Protein changes in wild-type Saccharomyces cerevisiae 2 hours after shift from ethanol to glucose (1 to 298 of 1192)

Wild-type yeast grown in rich ethanol medium (YPE) were compared with the same cells 2 hours after transfer to glucose. Glucose represses respiration and gluconeogenesis, and the GID E3 ubiquitin ligase marks gluconeogenic enzymes for proteasomal degradation during this transition. Whole-cell lysates were measured by label-free data-independent acquisition.

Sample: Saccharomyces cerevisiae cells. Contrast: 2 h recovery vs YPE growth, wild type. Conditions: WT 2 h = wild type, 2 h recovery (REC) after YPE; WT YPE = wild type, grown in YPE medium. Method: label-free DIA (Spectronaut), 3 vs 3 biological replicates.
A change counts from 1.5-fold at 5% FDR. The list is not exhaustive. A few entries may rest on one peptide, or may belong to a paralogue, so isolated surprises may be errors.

Of 4273 proteins compared, 626 were higher and 566 lower in “WT 2 h” than in “WT YPE”.

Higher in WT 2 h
Gene	Protein name	Fold change	Replicates agreeing	q
YLR413W	Cell membrane protein YLR413W	38x	3/3	0.0002
AAH1	Adenine deaminase	27x	3/3	8e-05
OGG1	N-glycosylase/DNA lyase	21x	3/3	0.0005
ADF1	Antisense of depressing factor protein 1	21x	3/3	0.0004
PDR12	ATP-dependent permease PDR12	16x	3/3	7e-05
SPE1	Ornithine decarboxylase	16x	3/3	0.04
JJJ3	Diphthamide biosynthesis protein 4	11x	3/3	0.006
MET16	Phosphoadenosine phosphosulfate reductase	8x	2/2	0.02
HXT1	Low-affinity glucose transporter HXT1	7.1x	3/3	0.0009
FCY2	Purine-cytosine permease FCY2	7x	3/3	7e-05
YNR061C	Uncharacterized vacuolar membrane protein YNR061C	6.9x	2/2	0.0009
CPA1	Carbamoyl phosphate synthase arginine-specific small chain	6.5x	3/3	0.0006
IZH1	ADIPOR-like receptor IZH1	6.5x	3/3	0.005
GLY1	Low specificity L-threonine aldolase	6.1x	3/3	5e-05
FUI1	Uridine permease	6.1x	3/3	0.0003
BUD20	Bud site selection protein 20	5.7x	3/3	7e-05
ISU2	Iron sulfur cluster assembly protein 2, mitochondrial	5.4x	3/3	0.006
STE2	Pheromone alpha factor receptor	5.4x	3/3	8e-05
FRK1	Fatty acyl-CoA synthetase and RNA processing-associated kinase 1	5.3x	3/3	0.002
TPN1	Vitamin B6 transporter TPN1	5.3x	3/3	0.0007
TOD6	Transcriptional regulatory protein TOD6	5.1x	3/3	5e-05
MKT1	Post-transcriptional regulator MKT1	4.8x	3/3	6e-05
FAR1	Cyclin-dependent kinase inhibitor FAR1	4.8x	3/3	0.001
TPO2	Polyamine transporter 2	4.7x	3/3	0.001
AUR1	Inositol phosphorylceramide synthase catalytic subunit AUR1	4.5x	3/3	0.0006
AIR1	Protein AIR1	4.4x	3/3	0.0008
TY1B-ER1	Transposon Ty1-ER1 Gag-Pol polyprotein	4.4x	3/3	0.0003
FET4	Low-affinity Fe(2+) transport protein	4.3x	3/3	0.004
YBR238C	RNA-binding protein RMD9-like, mitochondrial	4.3x	3/3	0.0003
THI7	Thiamine transporter	4.2x	3/3	0.004
IZH2	ADIPOR-like receptor IZH2	4x	3/3	0.003
ENA2	Sodium/potassium exporting P-type ATPase 2	4x	3/3	5e-05
HIP1	Histidine permease	3.9x	3/3	0.0001
NRT1	Nicotinamide riboside transporter 1	3.9x	3/3	0.005
DRE2	Fe-S cluster assembly protein DRE2	3.9x	3/3	5e-05
RNR1	Ribonucleoside-diphosphate reductase large chain 1	3.9x	3/3	6e-05
YBL028C	UPF0642 protein YBL028C	3.8x	3/3	0.03
CAN1	Arginine permease CAN1	3.8x	3/3	0.004
PHO84	Inorganic phosphate transporter PHO84	3.7x	3/3	8e-05
HCM1	Forkhead transcription factor HCM1	3.6x	3/3	0.009
YLR108C	BTB/POZ domain-containing protein YLR108C	3.6x	3/3	0.01
NAF1	H/ACA ribonucleoprotein complex non-core subunit NAF1	3.5x	3/3	0.0007
CTP1	Tricarboxylate transport protein	3.5x	3/3	0.004
PNO1	Pre-rRNA-processing protein PNO1	3.4x	3/3	5e-05
FRE1	Ferric/cupric reductase transmembrane component 1	3.4x	3/3	0.001
MUP1	High-affinity methionine permease	3.4x	3/3	0.004
SDA1	Protein SDA1	3.3x	3/3	0.0001
BMT2	25S rRNA (adenine(2142)-N(1))-methyltransferase	3.3x	3/3	0.01
STE6	Alpha-factor-transporting ATPase	3.3x	3/3	0.0002
YMR122W-A	Uncharacterized endoplasmic reticulum membrane protein YMR122W-A	3.3x	3/3	0.04
NOG2	Nucleolar GTP-binding protein 2	3.2x	3/3	6e-05
ALK1	Serine/threonine-protein kinase Haspin homolog ALK1	3.2x	3/3	0.001
YEF3	Elongation factor 3A	3.2x	3/3	5e-05
PDR5	Pleiotropic ABC efflux transporter of multiple drugs	3.2x	3/3	0.0001
NOP4	Nucleolar protein 4	3.1x	3/3	0.0001
REX4	RNA exonuclease 4	3.1x	3/3	0.0003
PDR15	ATP-dependent permease PDR15	3.1x	3/3	0.001
MMS22	E3 ubiquitin-protein ligase substrate receptor MMS22	3x	3/3	0.004
HXT3	Low-affinity glucose transporter HXT3	3x	3/3	0.007
RMT2	Protein arginine N-methyltransferase 2	3x	3/3	6e-05
GPP1	Glycerol-1-phosphate phosphohydrolase 1	3x	3/3	0.001
YBL081W	Uncharacterized protein YBL081W	3x	3/3	0.01
LYP1	Lysine-specific permease	2.9x	3/3	0.0002
MRD1	Multiple RNA-binding domain-containing protein 1	2.9x	3/3	0.0002
EFM2	Protein-lysine N-methyltransferase EFM2	2.9x	3/3	0.02
GDH1	NADP-specific glutamate dehydrogenase 1	2.9x	3/3	0.0003
DBP2	ATP-dependent RNA helicase DBP2	2.9x	3/3	0.0004
MMP1	S-methylmethionine permease 1	2.9x	3/3	0.01
TY1A-MR1	Transposon Ty1-MR1 Gag polyprotein	2.9x	3/3	0.002
RPF1	Ribosome production factor 1	2.9x	3/3	0.0001
ACO2	Homocitrate dehydratase, mitochondrial	2.9x	3/3	0.006
NOG1	Nucleolar GTP-binding protein 1	2.9x	3/3	0.0001
TNA1	High-affinity nicotinic acid transporter	2.9x	3/3	0.0001
MLF3	Protein MLF3	2.8x	3/3	0.004
ALB1	Ribosome biogenesis protein ALB1	2.8x	3/3	0.0007
TY2B-F/TY2B-GR2	Transposon Ty2-F Gag-Pol polyprotein	2.8x	3/3	0.005
TYW1	S-adenosyl-L-methionine-dependent tRNA 4-demethylwyosine synthase	2.8x	3/3	0.002
TOS7	Uncharacterized membrane protein TOS7	2.7x	3/3	0.0002
DHR2	Probable ATP-dependent RNA helicase DHR2	2.7x	3/3	0.0003
GDS1	Protein GDS1	2.7x	3/3	0.002
PHO90	Low-affinity phosphate transporter PHO90	2.7x	3/3	0.0002
YLR363W-A	Uncharacterized protein YLR363W-A	2.7x	3/3	0.001
MAK16	Protein MAK16	2.7x	3/3	0.02
NRP1	Putative RNA-binding protein involved in heterochromatin assembly	2.7x	3/3	0.0003
RSN1	Uncharacterized protein RSN1	2.6x	3/3	8e-05
SML1	Ribonucleotide reductase inhibitor protein SML1	2.6x	3/3	0.0002
ECM1	Shuttling pre-60S factor ECM1	2.6x	3/3	0.0003
ATF2	Alcohol O-acetyltransferase 2	2.6x	3/3	0.005
SLX5	E3 ubiquitin-protein ligase complex SLX5-SLX8 subunit SLX5	2.6x	3/3	0.003
SEC59	Dolichol kinase	2.6x	3/3	0.005
THI4	Thiamine thiazole synthase	2.6x	3/3	0.001
ITR2	Myo-inositol transporter 2	2.6x	3/3	0.0009
NSA2	Ribosome biogenesis protein NSA2	2.6x	3/3	0.0005
RNH202	Ribonuclease H2 subunit B	2.6x	3/3	0.0004
SFK1	Protein SFK1	2.6x	3/3	0.003
GNP1	High-affinity glutamine permease	2.5x	3/3	0.0004
SLX9	Ribosome biogenesis protein SLX9	2.5x	3/3	0.0002
PSK2	Serine/threonine-protein kinase PSK2	2.5x	3/3	0.0008
SRP40	Suppressor protein SRP40	2.5x	3/3	0.0001
YJR124C	Uncharacterized membrane protein YJR124C	2.5x	3/3	0.03
DUR1,2	Urea amidolyase	2.5x	3/3	0.01
ATF1	Alcohol O-acetyltransferase 1	2.5x	3/3	0.03
CHS3	Chitin synthase 3	2.5x	3/3	0.0008
RDH54	DNA repair and recombination protein RDH54	2.5x	3/3	0.0002
KTR6	Mannosyltransferase KTR6	2.5x	3/3	0.0009
CDC4	Cell division control protein 4	2.5x	3/3	0.005
AXL2	Axial budding pattern protein 2	2.5x	3/3	0.002
TRS33	Trafficking protein particle complex subunit 33	2.5x	3/3	0.02
AHC2	ADA histone acetyltransferase complex component 2	2.5x	3/3	0.04
TY1B-BL	Transposon Ty1-BL Gag-Pol polyprotein	2.5x	3/3	0.0008
SRO9	RNA-binding protein SRO9	2.4x	3/3	6e-05
RLP7	Ribosome biogenesis protein RLP7	2.4x	3/3	0.0002
TRF5	Poly(A) RNA polymerase protein 1	2.4x	3/3	0.0005
UBC6	Ubiquitin-conjugating enzyme E2 6	2.4x	3/3	0.005
KIN3	Serine/threonine-protein kinase KIN3	2.4x	3/3	0.002
ITR1	Myo-inositol transporter 1	2.4x	3/3	0.002
REI1	Cytoplasmic 60S subunit biogenesis factor REI1	2.4x	3/3	0.0003
RRT14	Regulator of rDNA transcription protein 14	2.4x	3/3	0.02
DBP7	ATP-dependent RNA helicase DBP7	2.4x	3/3	0.0002
CHS2	Chitin synthase 2	2.4x	3/3	0.0008
YIL002W-A	Uncharacterized protein YIL002W-A	2.4x	3/3	0.0005
PUN1	Protein PUN1	2.4x	3/3	0.0003
SNQ2	Protein SNQ2	2.4x	3/3	0.0002
FKS1	1,3-beta-glucan synthase component FKS1	2.4x	3/3	0.0007
SKG6	Protein SKG6	2.4x	3/3	0.0008
TMA16	Translation machinery-associated protein 16	2.3x	3/3	0.0009
MET31	Transcriptional regulator MET31	2.3x	3/3	0.03
YMC2	Carrier protein YMC2, mitochondrial	2.3x	3/3	0.003
SQT1	Ribosome assembly protein SQT1	2.3x	3/3	0.0002
YNL095C	Uncharacterized transporter YNL095C	2.3x	2/2	0.005
ENP1	Essential nuclear protein 1	2.3x	3/3	0.0002
GZF3	Protein GZF3	2.3x	3/3	0.003
DIM1	Dimethyladenosine transferase	2.3x	3/3	0.0002
BUD23	18S rRNA (guanine(1575)-N(7))-methyltransferase	2.3x	3/3	0.0003
UTR2	Congo red hypersensitive protein 2	2.3x	3/3	0.01
MSH1	DNA mismatch repair protein MSH1, mitochondrial	2.3x	3/3	0.01
ZRT2	Zinc-regulated transporter 2	2.3x	3/3	0.002
STP1	Transcription factor STP1	2.3x	3/3	0.04
IMP4	U3 small nucleolar ribonucleoprotein protein IMP4	2.2x	3/3	0.0006
EGT2	Protein EGT2	2.2x	3/3	0.01
BMS1	Ribosome biogenesis protein BMS1	2.2x	3/3	8e-05
DBP8	ATP-dependent RNA helicase DBP8	2.2x	3/3	0.0002
UTP10	U3 small nucleolar RNA-associated protein 10	2.2x	3/3	0.0002
NBP35	Cytosolic Fe-S cluster assembly factor NBP35	2.2x	3/3	0.001
POP8	Ribonucleases P/MRP protein subunit POP8	2.2x	3/3	0.02
DRS1	ATP-dependent RNA helicase DRS1	2.2x	3/3	0.0001
HCA4	ATP-dependent RNA helicase HCA4	2.2x	3/3	0.0002
FYV7	rRNA-processing protein FYV7	2.2x	3/3	0.002

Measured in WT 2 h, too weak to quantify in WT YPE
Symbol	Protein	Replicates detected
MCH5	Riboflavin transporter MCH5	3/3
ZRT1	Zinc-regulated transporter 1	3/3

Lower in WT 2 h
Gene name	Protein	Fold change	Replicates agreeing	q
SPG4	Stationary phase protein 4	51x	3/3	0.0004
FBP1	Fructose-1,6-bisphosphatase	48x	3/3	6e-05
RGI2	Respiratory growth induced protein 2	23x	3/3	0.02
FUN19	SWIRM domain-containing protein FUN19	15x	2/2	0.004
MDH2	Malate dehydrogenase, cytoplasmic	14x	3/3	0.0008
AGP2	General amino acid permease AGP2	12x	2/2	0.02
HSP30	30 kDa heat shock protein	9.9x	3/3	0.004
PCK1	Phosphoenolpyruvate carboxykinase (ATP)	9.8x	3/3	5e-05
HBT1	Protein HBT1	9.5x	3/3	0.0002
JEN1	Carboxylic acid transporter protein homolog	9.2x	3/3	0.0004
TMA10	Translation machinery-associated protein 10	8.9x	3/3	0.03
ICL1	Isocitrate lyase	8.8x	3/3	0.006
PUT4	Proline-specific permease	7.4x	2/2	0.03
ATG39	Autophagy-related protein 39	6.2x	3/3	0.004
HOR7	Protein HOR7	6.1x	3/3	0.004
HXT6	High-affinity hexose transporter HXT6	5.4x	3/3	0.0003
PRM4	Pheromone-regulated membrane protein 4	5.2x	3/3	0.001
ADY2	Accumulation of dyads protein 2	5.2x	3/3	0.002
NCE103	Carbonic anhydrase	5.2x	3/3	0.001
YNL195C	Uncharacterized protein YNL195C	5.2x	3/3	0.0009
PDR10	ATP-dependent permease PDR10	4.9x	3/3	0.01
ADR1	Regulatory protein ADR1	4.8x	3/3	0.001
STF2	ATPase-stabilizing factor 15 kDa protein	4.6x	3/3	5e-05
CSR2	Transcription factor CSR2	4.5x	3/3	8e-05
ARO10	Transaminated amino acid decarboxylase	4.4x	3/3	0.002
FRE3	Ferric reductase transmembrane component 3	4.4x	3/3	0.004
SIC1	Protein SIC1	4.4x	3/3	0.0003
ICS2	Increased copper sensitivity protein 2	4.3x	3/3	0.02
ARN2	Siderophore iron transporter ARN2	4.3x	3/3	0.004
MPC3	Mitochondrial pyruvate carrier 3	4x	3/3	0.02
ATO2	Ammonia transport outward protein 2	3.9x	3/3	0.02
RGT1	Glucose transport transcription regulator RGT1	3.9x	3/3	0.0004
YDR461C-A	Uncharacterized protein YDR461C-A	3.8x	3/3	0.006
YRO2	Protein YRO2	3.8x	3/3	0.0005
YGR250C	Uncharacterized RNA-binding protein YGR250C	3.7x	3/3	0.0005
ACS1	Acetyl-coenzyme A synthetase 1	3.7x	3/3	5e-05
GPG1	Heterotrimeric G protein gamma subunit GPG1	3.6x	3/3	0.008
YLR149C	Uncharacterized protein YLR149C	3.5x	2/2	0.004
UBP9	Ubiquitin carboxyl-terminal hydrolase 9	3.5x	3/3	0.01
AZF1	Transcription factor AZF1	3.5x	3/3	0.0003
MBR1	Mitochondrial biogenesis regulation protein 1	3.4x	3/3	8e-05
PEX15	Peroxisomal membrane protein PEX15	3.4x	3/3	0.03
HXT7	High-affinity hexose transporter HXT7	3.4x	3/3	0.0003
CIT2	Citrate synthase, peroxisomal	3.3x	3/3	0.002
YDR262W	FAS1 domain-containing protein YDR262W	3.2x	3/3	0.0001
MRPL32	Large ribosomal subunit protein bL32m	3.1x	3/3	0.001
COX8	Cytochrome c oxidase subunit 8, mitochondrial	3.1x	3/3	0.0003
TMA17	Translation machinery-associated protein 17	3.1x	3/3	0.0005
IGD1	Inhibitor of glycogen debranching 1	3x	3/3	0.0001
ESBP6	Uncharacterized transporter ESBP6	3x	3/3	0.005
MLS1	Malate synthase 1	3x	3/3	0.04
FIT1/FIT3	Facilitator of iron transport 1	3x	2/2	0.008
PUT1	Proline dehydrogenase, mitochondrial	2.9x	3/3	6e-05
SNO1	Pyridoxal 5'-phosphate synthase subunit SNO1	2.8x	3/3	0.02
MAL32/MAL12	Alpha-glucosidase MAL32	2.8x	3/3	0.01
YPT53	GTP-binding protein YPT53	2.7x	3/3	0.002
RTN2	Reticulon-like protein 2	2.7x	3/3	0.0002
RRT6	Regulator of rDNA transcription protein 6	2.6x	3/3	0.01
LPX1	Peroxisomal membrane protein LPX1	2.6x	3/3	0.02
YBR062C	Uncharacterized RING finger protein YBR062C	2.6x	3/3	0.002
YER079W	Uncharacterized protein YER079W	2.6x	3/3	0.0001
YHR138C	Uncharacterized protein YHR138C	2.5x	3/3	0.0002
PIB1	E3 ubiquitin-protein ligase PIB1	2.5x	3/3	0.01
COX23	Cytochrome c oxidase-assembly factor COX23, mitochondrial	2.5x	3/3	0.005
ICL2	Mitochondrial 2-methylisocitrate lyase ICL2	2.5x	3/3	0.004
COX17	Cytochrome c oxidase copper chaperone	2.5x	3/3	0.003
MIX14	Mitochondrial intermembrane space cysteine motif-containing protein MIX14	2.4x	3/3	0.002
COX12	Cytochrome c oxidase subunit 12, mitochondrial	2.4x	3/3	0.003
UBC8	Ubiquitin-conjugating enzyme E2-24 kDa	2.4x	3/3	0.0006
GAT1	Transcriptional regulatory protein GAT1	2.4x	3/3	0.0009
QCR9	Cytochrome b-c1 complex subunit 9, mitochondrial	2.4x	3/3	0.006
YMR31	Alpha-ketoglutarate dehydrogenase subunit 4, mitochondrial	2.3x	3/3	0.01
HSP12	12 kDa heat shock protein	2.3x	3/3	0.0002
ATH1	Periplasmic acid trehalase ATH1	2.3x	3/3	0.0002
AIM41	Altered inheritance of mitochondria protein 41, mitochondrial	2.3x	3/3	5e-05
ATG32	Autophagy-related protein 32	2.3x	3/3	0.02
AIM32	Altered inheritance of mitochondria protein 32	2.3x	3/3	0.002
GSP2	GTP-binding nuclear protein GSP2/CNR2	2.3x	3/3	0.002
OM45	Mitochondrial outer membrane protein OM45	2.3x	3/3	0.002
INH1	F(1)-ATPase inhibitor IF(1), mitochondrial	2.3x	3/3	0.001
IMA3/IMA4/IMA2	Oligo-1,6-glucosidase IMA3	2.2x	3/3	0.0005
TOM5	Mitochondrial import receptor subunit TOM5	2.2x	3/3	0.002
MSC1	Meiotic sister chromatid recombination protein 1	2.2x	3/3	0.0001
HMX1	Heme-binding protein HMX1	2.2x	3/3	0.007
ACH1	Acetyl-CoA hydrolase	2.2x	3/3	0.02
IDH1	Isocitrate dehydrogenase [NAD] subunit 1, mitochondrial	2.2x	3/3	0.01
COX7	Cytochrome c oxidase subunit 7, mitochondrial	2.2x	3/3	0.001
YHR097C	Uncharacterized protein YHR097C	2.2x	3/3	0.0001
COX5A	Cytochrome c oxidase subunit 5A, mitochondrial	2.2x	3/3	0.01
YHR033W	Uncharacterized protein YHR033W	2.2x	3/3	0.02
SRX1	Sulfiredoxin	2.2x	3/3	0.003
BDH2	Probable diacetyl reductase [(R)-acetoin forming] 2	2.2x	3/3	0.003
YBR085C-A	Uncharacterized protein YBR085C-A	2.2x	3/3	0.0007
SSA1	Heat shock protein SSA1	2.2x	3/3	0.004
YDL199C	Putative metabolite transport protein YDL199C	2.2x	3/3	0.0007
PBI2	Protease B inhibitor 2	2.2x	3/3	0.0007
PXP1	2-hydroxyacyl-CoA lyase	2.2x	3/3	0.04
YBR241C	Probable metabolite transport protein YBR241C	2.2x	3/3	0.0003
VHS3	Phosphopantothenoylcysteine decarboxylase subunit VHS3	2.2x	3/3	0.002
TIM11	ATP synthase subunit e, mitochondrial	2.2x	3/3	0.002
MTC3	Maintenance of telomere capping protein 3, mitochondrial	2.2x	3/3	0.003
HSP26	Heat shock protein 26	2.1x	3/3	0.007
RDL1	Thiosulfate:glutathione sulfurtransferase	2.1x	3/3	0.003
RNY1	Ribonuclease T2-like	2.1x	3/3	0.0002
SDH6	Succinate dehydrogenase assembly factor 1, mitochondrial	2.1x	3/3	0.001
ATG31	Autophagy-related protein 31	2.1x	3/3	0.005
YSP3	Subtilisin-like protease 3	2.1x	3/3	0.002
HSP42	Heat shock protein 42	2.1x	3/3	0.0002
COX6	Cytochrome c oxidase subunit 6, mitochondrial	2.1x	3/3	0.0007
CYT1	Cytochrome c1, heme protein, mitochondrial	2.1x	3/3	0.0003
YFR045W	Uncharacterized mitochondrial carrier YFR045W	2.1x	3/3	0.002
GUT1	Glycerol kinase	2.1x	3/3	0.0005
ATP19	ATP synthase subunit K, mitochondrial	2.1x	3/3	0.002
COX4	Cytochrome c oxidase subunit 4, mitochondrial	2.1x	3/3	0.003
IDP2	Isocitrate dehydrogenase [NADP] cytoplasmic	2.1x	3/3	0.008
ATP14	ATP synthase subunit H, mitochondrial	2.1x	3/3	0.003
YDR381C-A	Uncharacterized mitochondrial outer membrane protein YDR381C-A	2.1x	3/3	0.0005
ATP7	ATP synthase subunit d, mitochondrial	2.1x	3/3	0.002
SDH2	Succinate dehydrogenase [ubiquinone] iron-sulfur subunit, mitochondrial	2.1x	3/3	0.03
MDH1	Malate dehydrogenase, mitochondrial	2.1x	3/3	0.02
QCR6	Cytochrome b-c1 complex subunit 6, mitochondrial	2.1x	3/3	0.0003
CIT1	Citrate synthase, mitochondrial	2.1x	3/3	0.006
ATG42	Vacuolar serine-type carboxypeptidase ATG42	2.1x	3/3	0.0001
SDH3	Succinate dehydrogenase [ubiquinone] cytochrome b subunit, mitochondrial	2.1x	3/3	0.007
UBX3	UBX domain-containing protein 3	2.1x	3/3	0.03
AGX1	Alanine--glyoxylate aminotransferase 1	2.1x	3/3	0.02
SIP2	SNF1 protein kinase subunit beta-2	2x	3/3	0.003
YGP1	Protein YGP1	2x	3/3	0.005
POR1	Non-selective voltage-gated ion channel 1	2x	3/3	0.001
YOR020W-A	Uncharacterized protein YOR020W-A	2x	3/3	0.005
HXT5	Probable glucose transporter HXT5	2x	3/3	0.007
IGO2	mRNA stability protein IGO2	2x	3/3	0.002
TFS1	Carboxypeptidase Y inhibitor	2x	3/3	0.0003
MEF2	Ribosome-releasing factor 2, mitochondrial	2x	3/3	0.03
ODC1	Mitochondrial 2-oxodicarboxylate carrier 1	2x	3/3	0.02
GOR1	Glyoxylate reductase 1	2x	3/3	0.01
DXO1	Decapping and exoribonuclease protein 1	2x	3/3	0.01
OYE3	NADPH dehydrogenase 3	2x	3/3	0.02
FRE7	Ferric/cupric reductase transmembrane component 7	2x	3/3	0.01
YNR034W-A	Uncharacterized protein YNR034W-A	2x	3/3	0.008
ENO1	Enolase 1	2x	3/3	0.002
RGI1	Respiratory growth induced protein 1	2x	3/3	0.0005
KGD2	Dihydrolipoyllysine-residue succinyltransferase component of 2-oxoglutarate dehydrogenase complex, mitochondrial	2x	3/3	0.004
SDH4	Succinate dehydrogenase [ubiquinone] cytochrome b small subunit, mitochondrial	2x	3/3	0.004
PET10	Protein PET10	2x	3/3	0.003
DCS1	m7GpppX diphosphatase	2x	3/3	0.0003
PEP4	Saccharopepsin	2x	3/3	0.0002
PGM2	Phosphoglucomutase 2	2x	3/3	0.006

Gluconeogenic and glyoxylate-cycle enzymes fall steeply, including FBP1, MDH2, PCK1 and ICL1, as does the high-affinity hexose transporter HXT6. The low-affinity glucose transporter HXT1 rises, as do ribosome biogenesis factors such as SSF2 and MAK11, while mitochondrial proteins such as ATP5 and HSP60 are modestly lower. This fits the broad change from respiratory to fermentative growth.